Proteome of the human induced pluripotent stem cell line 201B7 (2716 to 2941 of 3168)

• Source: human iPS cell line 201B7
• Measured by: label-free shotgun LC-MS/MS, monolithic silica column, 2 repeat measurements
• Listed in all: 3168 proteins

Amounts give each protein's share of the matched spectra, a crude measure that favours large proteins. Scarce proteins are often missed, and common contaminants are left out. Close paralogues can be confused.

Ubiquitin carboxyl-terminal hydrolase isozyme L3 (UCHL3): 41 ppm; NADH dehydrogenase [ubiquinone] iron-sulfur protein 5 (NDUFS5): 41 ppm; Catechol O-methyltransferase (COMT): 41 ppm; Ubiquitin-conjugating enzyme E2 variant 2 (UBE2V2): 41 ppm; Carbamoyl-phosphate synthase [ammonia], mitochondrial (CPS1): 41 ppm; Beta-mannosidase (MANBA): 41 ppm; Stearoyl-CoA desaturase (SCD): 41 ppm; Protein lin-7 homolog A (LIN7A): 41 ppm; Protein ecdysoneless homolog (ECD): 41 ppm; Ubiquitin carboxyl-terminal hydrolase 19 (USP19): 41 ppm; Protein Wiz (WIZ): 41 ppm; Mediator of RNA polymerase II transcription subunit 30 (MED30): 41 ppm; PMS1 protein homolog 1 (PMS1): 41 ppm.
Death-inducer obliterator 1 (DIDO1): 41 ppm; Zinc finger C3HC-type protein 1 (ZC3HC1): 41 ppm; Ubiquitin carboxyl-terminal hydrolase 13 (USP13): 41 ppm; Ubiquitin-conjugating enzyme E2 D1 (UBE2D1): 41 ppm; Oxysterol-binding protein-related protein 1 (OSBPL1A): 41 ppm; Glutamyl-tRNA(Gln) amidotransferase subunit A, mitochondrial (QRSL1): 41 ppm; Alpha-catulin (CTNNAL1): 41 ppm; 2-(3-amino-3-carboxypropyl)histidine synthase subunit 2 (DPH2): 41 ppm; Vitamin K epoxide reductase complex subunit 1-like protein 1 (VKORC1L1): 41 ppm; Mitochondrial fission factor (MFF): 41 ppm; Peflin (PEF1): 41 ppm; Solute carrier family 35 member F2 (SLC35F2): 41 ppm; PDZ domain-containing protein 11 (PDZD11): 41 ppm.
Serine/threonine-protein kinase N1 (PKN1): 41 ppm; Ragulator complex protein LAMTOR4 (LAMTOR4): 41 ppm; Large ribosomal subunit protein mL45 (MRPL45): 41 ppm; tRNA (guanine(6)-N(2))-methyltransferase THUMP3 (THUMPD3): 41 ppm; PRA1 family protein 2 (PRAF2): 41 ppm; Large ribosomal subunit protein bL9m (MRPL9): 41 ppm; tRNA endonuclease ANKZF1 (ANKZF1): 41 ppm; Mediator of RNA polymerase II transcription subunit 4 (MED4): 41 ppm; Guanine nucleotide-binding protein subunit beta-4 (GNB4): 41 ppm; Cyclin-dependent kinase 9 (CDK9): 41 ppm; Plexin-A1 (PLXNA1): 41 ppm; WD repeat-containing protein 70 (WDR70): 41 ppm; F-box only protein 2 (FBXO2): 41 ppm.
Trafficking protein particle complex subunit 3 (TRAPPC3): 41 ppm; 3-ketoacyl-CoA thiolase, peroxisomal (ACAA1): 41 ppm; Translation initiation factor eIF2B subunit alpha (EIF2B1): 41 ppm; Kinesin-like protein KIF22 (KIF22): 41 ppm; Proline/serine-rich coiled-coil protein 1 (PSRC1): 41 ppm; Protein O-glucosyltransferase 3 (POGLUT3): 41 ppm; Mitochondrial import receptor subunit TOM5 homolog (TOMM5): 41 ppm; Glucosamine 6-phosphate N-acetyltransferase (GNPNAT1): 41 ppm; Ubiquitin-fold modifier-conjugating enzyme 1 (UFC1): 41 ppm; SUN domain-containing protein 2 (SUN2): 41 ppm; Osteoclast-stimulating factor 1 (OSTF1): 41 ppm; PTB domain-containing engulfment adapter protein 1 (GULP1): 41 ppm; Zinc finger CCCH domain-containing protein 18 (ZC3H18): 41 ppm.
Receptor tyrosine-protein kinase erbB-2 (ERBB2): 41 ppm; BRISC and BRCA1-A complex member 2 (BABAM2): 41 ppm; Chaperone Ric-8A (RIC8A): 41 ppm; 45 kDa calcium-binding protein (SDF4): 41 ppm; Serine/threonine-protein phosphatase 4 regulatory subunit 1 (PPP4R1): 41 ppm; Phosphatidylinositol 3-kinase catalytic subunit type 3 (PIK3C3): 41 ppm; Zinc-regulated GTPase metalloprotein activator 1E (ZNG1E): 41 ppm; Peroxisomal acyl-coenzyme A oxidase 1 (ACOX1): 41 ppm; Histone-lysine N-methyltransferase SETDB1 (SETDB1): 41 ppm; Small ribosomal subunit protein uS5m (MRPS5): 41 ppm; Small ribosomal subunit protein mS35 (MRPS35): 41 ppm; tRNA (guanine-N(7)-)-methyltransferase non-catalytic subunit WDR4 (WDR4): 41 ppm; Endothelin-converting enzyme 1 (ECE1): 41 ppm.
Cysteine and glycine-rich protein 1 (CSRP1): 41 ppm; Amyloid-beta precursor protein (APP): 41 ppm; CCR4-NOT transcription complex subunit 3 (CNOT3): 41 ppm; NADH dehydrogenase [ubiquinone] 1 beta subcomplex subunit 5, mitochondrial (NDUFB5): 41 ppm; Protein unc-119 homolog B (UNC119B): 41 ppm; Dehydrogenase/reductase SDR family member 1 (DHRS1): 41 ppm; N(G),N(G)-dimethylarginine dimethylaminohydrolase 1 (DDAH1): 41 ppm; RNA-binding protein FXR2 (FXR2): 41 ppm; Secretory carrier-associated membrane protein 3 (SCAMP3): 41 ppm; Isocitrate dehydrogenase [NAD] subunit beta, mitochondrial (IDH3B): 41 ppm; Omega-amidase NIT2 (NIT2): 41 ppm; Cytosolic carboxypeptidase 1 (AGTPBP1): 41 ppm; Aminoacylase-1 (ACY1): 41 ppm.
Histone H1.1 (H1-1): 41 ppm; Polypeptide N-acetylgalactosaminyltransferase 1 (GALNT1): 41 ppm; FAS-associated death domain protein (FADD): 41 ppm; Nucleoside diphosphate kinase 3 (NME3): 41 ppm; Dr1-associated corepressor (DRAP1): 41 ppm; Arf-GAP with coiled-coil, ANK repeat and PH domain-containing protein 2 (ACAP2): 41 ppm; Deoxyribonuclease TATDN1 (TATDN1): 41 ppm; Actin-related protein 2/3 complex subunit 5 (ARPC5): 41 ppm; Putative ribosome-binding factor A, mitochondrial (RBFA): 41 ppm; COMM domain-containing protein 1 (COMMD1): 41 ppm; La-related protein 4B (LARP4B): 41 ppm; G-patch domain and KOW motifs-containing protein (GPKOW): 41 ppm; Ran-binding protein 9 (RANBP9): 41 ppm.
Histone deacetylase complex subunit SAP130 (SAP130): 41 ppm; Exonuclease 3'-5' domain-containing protein 2 (EXD2): 41 ppm; Integrator complex subunit 13 (INTS13): 41 ppm; Transmembrane protein 161A (TMEM161A): 41 ppm; Serine/threonine-protein kinase TBK1 (TBK1): 41 ppm; tRNA (adenine(58)-N(1))-methyltransferase non-catalytic subunit TRM6 (TRMT6): 41 ppm; Glutathione S-transferase kappa 1 (GSTK1): 41 ppm; Guanine nucleotide-binding protein subunit alpha-13 (GNA13): 41 ppm; Pre-mRNA-splicing factor ATP-dependent RNA helicase DHX16 (DHX16): 41 ppm; Phosphoserine phosphatase (PSPH): 41 ppm; Cell division cycle protein 27 homolog (CDC27): 41 ppm; Exocyst complex component 8 (EXOC8): 41 ppm; Endoplasmic reticulum metallopeptidase 1 (ERMP1): 41 ppm.
Cilia- and flagella-associated protein 20 (CFAP20): 41 ppm; Exosome complex component CSL4 (EXOSC1): 41 ppm; Translocation protein SEC62 (SEC62): 41 ppm; THO complex subunit 1 (THOC1): 41 ppm; Myelin expression factor 2 (MYEF2): 41 ppm; Ethylmalonyl-CoA decarboxylase (ECHDC1): 41 ppm; DNA-directed RNA polymerase I subunit RPA49 (POLR1E): 41 ppm; GrpE protein homolog 1, mitochondrial (GRPEL1): 41 ppm; Kinetochore protein Nuf2 (NUF2): 41 ppm; AT-rich interactive domain-containing protein 2 (ARID2): 41 ppm; Intraflagellar transport protein 27 homolog (IFT27): 41 ppm; Heme-binding protein 2 (HEBP2): 41 ppm; Large ribosomal subunit protein uL29m (MRPL47): 40 ppm.
Phosphoinositide 3-kinase regulatory subunit 4 (PIK3R4): 40 ppm; GMP reductase 2 (GMPR2): 40 ppm; TBC1 domain family member 17 (TBC1D17): 40 ppm; Nondiscriminating glutamyl-tRNA synthetase EARS2, mitochondrial (EARS2): 40 ppm; Ras-related protein Rab-5B (RAB5B): 40 ppm; SRSF protein kinase 2 (SRPK2): 40 ppm; DNA replication complex GINS protein PSF3 (GINS3): 40 ppm; Telomerase RNA component interacting RNase (TRIR): 40 ppm; Glutaminase kidney isoform, mitochondrial (GLS): 40 ppm; DNA polymerase beta (POLB): 40 ppm; Ectonucleotide pyrophosphatase/phosphodiesterase family member 1 (ENPP1): 40 ppm; Vacuolar protein sorting-associated protein 53 homolog (VPS53): 40 ppm; Zinc finger and SCAN domain-containing protein 10 (ZSCAN10): 40 ppm.
Mitochondrial import inner membrane translocase subunit TIM14 (DNAJC19): 40 ppm; Protein lin-28 homolog B (LIN28B): 40 ppm; 1-acyl-sn-glycerol-3-phosphate acyltransferase alpha (AGPAT1): 40 ppm; Acyl-CoA-binding domain-containing protein 7 (ACBD7): 40 ppm; Transformation/transcription domain-associated protein (TRRAP): 40 ppm; Homer protein homolog 1 (HOMER1): 40 ppm; GTPase-activating protein and VPS9 domain-containing protein 1 (GAPVD1): 40 ppm; Atlastin-3 (ATL3): 40 ppm; CWF19-like protein 1 (CWF19L1): 40 ppm; Occludin (OCLN): 40 ppm; Nucleolar complex protein 3 homolog (NOC3L): 40 ppm; Biogenesis of lysosome-related organelles complex 1 subunit 6 (BLOC1S6): 40 ppm; Serine-protein kinase ATM (ATM): 40 ppm.
EKC/KEOPS complex subunit TPRKB (TPRKB): 40 ppm; Nuclear cap-binding protein subunit 2 (NCBP2): 40 ppm; Presequence protease, mitochondrial (PITRM1): 40 ppm; DNA polymerase epsilon subunit 3 (POLE3): 40 ppm; General transcription factor 3C polypeptide 5 (GTF3C5): 40 ppm; Kinesin-like protein KIF3A (KIF3A): 40 ppm; Ribosome biogenesis protein NSA2 homolog (NSA2): 40 ppm; General transcription factor IIE subunit 1 (GTF2E1): 40 ppm; MAP kinase-activated protein kinase 2 (MAPKAPK2): 40 ppm; Golgi-resident adenosine 3',5'-bisphosphate 3'-phosphatase (BPNT2): 40 ppm; ADP-ribosylation factor-like protein 6-interacting protein 1 (ARL6IP1): 40 ppm; Endoplasmic reticulum mannosyl-oligosaccharide 1,2-alpha-mannosidase (MAN1B1): 40 ppm; Proteasome assembly chaperone 4 (PSMG4): 40 ppm.
Vesicle transport through interaction with t-SNAREs homolog 1B (VTI1B): 40 ppm; Arginine and glutamate-rich protein 1 (ARGLU1): 40 ppm; Axin interactor, dorsalization-associated protein (AIDA): 40 ppm; tRNA (adenine(58)-N(1))-methyltransferase catalytic subunit TRMT61A (TRMT61A): 40 ppm; Acid sphingomyelinase-like phosphodiesterase 3b (SMPDL3B): 40 ppm; Telomerase Cajal body protein 1 (WRAP53): 40 ppm; Pigment epithelium-derived factor (SERPINF1): 40 ppm; Receptor-type tyrosine-protein phosphatase F (PTPRF): 40 ppm; E3 SUMO-protein ligase PIAS1 (PIAS1): 40 ppm; Beta-2-microglobulin (B2M): 40 ppm; Ribonuclease H2 subunit B (RNASEH2B): 40 ppm; Exportin-6 (XPO6): 40 ppm; Kynurenine--oxoglutarate transaminase 3 (KYAT3): 40 ppm.
Sperm-associated antigen 5 (SPAG5): 40 ppm; Kinesin-like protein KIF15 (KIF15): 40 ppm; DNA excision repair protein ERCC-6-like (ERCC6L): 40 ppm; N(6)-adenosine-methyltransferase non-catalytic subunit METTL14 (METTL14): 40 ppm; Ubiquitin-associated protein 2 (UBAP2): 39 ppm, seen in 1 of 2; Mitochondrial import inner membrane translocase subunit TIM16 (PAM16): 39 ppm, seen in 1 of 2; Quinone oxidoreductase PIG3 (TP53I3): 39 ppm, seen in 1 of 2; Nucleolysin TIAR (TIAL1): 39 ppm, seen in 1 of 2; Serine/threonine-protein phosphatase CPPED1 (CPPED1): 39 ppm, seen in 1 of 2; Mitochondrial ribonuclease P catalytic subunit (PRORP): 39 ppm, seen in 1 of 2; Aurora kinase B (AURKB): 39 ppm, seen in 1 of 2; Ubiquitin carboxyl-terminal hydrolase 28 (USP28): 39 ppm, seen in 1 of 2; Structural maintenance of chromosomes protein 6 (SMC6): 39 ppm, seen in 1 of 2.
Conserved oligomeric Golgi complex subunit 2 (COG2): 32 ppm, seen in 1 of 2; Probable ATP-dependent RNA helicase DDX10 (DDX10): 32 ppm, seen in 1 of 2; DNA-directed RNA polymerase II subunit RPB9 (POLR2I): 32 ppm, seen in 1 of 2; LLGL scribble cell polarity complex component 2 (LLGL2): 32 ppm, seen in 1 of 2; Testis-specific chromodomain protein Y 1 (CDY1): 32 ppm, seen in 1 of 2; DNA-directed RNA polymerase I subunit RPA1 (POLR1A): 32 ppm, seen in 1 of 2; Shootin-1 (SHTN1): 32 ppm, seen in 1 of 2; Transcriptional regulator ATRX (ATRX): 32 ppm, seen in 1 of 2; Protein HEXIM1 (HEXIM1): 32 ppm, seen in 1 of 2; Acid ceramidase (ASAH1): 31 ppm; Protein kish-A (TMEM167A): 31 ppm; Thiosulfate:glutathione sulfurtransferase (TSTD1): 31 ppm; Gem-associated protein 6 (GEMIN6): 31 ppm.
Prenylcysteine oxidase 1-like (PCYOX1L): 31 ppm; Elongator complex protein 3 (ELP3): 31 ppm; PSME3-interacting protein (PSME3IP1): 31 ppm; Laminin subunit alpha-5 (LAMA5): 31 ppm; Uncharacterized protein FLJ45252 (Q6ZSR9): 31 ppm; Large ribosomal subunit protein uL24m (MRPL24): 31 ppm; Activity-dependent neuroprotector homeobox protein 2 (ADNP2): 31 ppm; MAP7 domain-containing protein 1 (MAP7D1): 31 ppm; 2-hydroxyacylsphingosine 1-beta-galactosyltransferase (UGT8): 31 ppm; Methylsterol monooxygenase 1 (MSMO1): 31 ppm; Prolyl 3-hydroxylase 3 (P3H3): 31 ppm; OTU domain-containing protein 4 (OTUD4): 31 ppm; Unhealthy ribosome biogenesis protein 2 homolog (URB2): 31 ppm.
Olfactomedin-like protein 3 (OLFML3): 31 ppm; DNA-directed RNA polymerase III subunit RPC2 (POLR3B): 31 ppm; Dual specificity protein phosphatase 3 (DUSP3): 31 ppm; Translation initiation factor eIF2B subunit delta (EIF2B4): 31 ppm; Lysosomal acid lipase/cholesteryl ester hydrolase (LIPA): 31 ppm; Small ribosomal subunit protein uS2m (MRPS2): 31 ppm; Collagen alpha-1(I) chain (COL1A1): 31 ppm; Tubulin beta-4A chain (TUBB4A): 31 ppm; Gamma-synuclein (SNCG): 31 ppm; Polycomb protein EED (EED): 31 ppm; Histone deacetylase 3 (HDAC3): 31 ppm; Transcriptional repressor p66-beta (GATAD2B): 31 ppm; NADH dehydrogenase [ubiquinone] 1 beta subcomplex subunit 3 (NDUFB3): 31 ppm.
ERI1 exoribonuclease 3 (ERI3): 31 ppm; E3 ubiquitin-protein ligase RNF25 (RNF25): 31 ppm; Spindle and kinetochore-associated protein 2 (SKA2): 31 ppm; Phospholipid phosphatase 3 (PLPP3): 31 ppm; E3 ubiquitin-protein ligase ARIH1 (ARIH1): 31 ppm.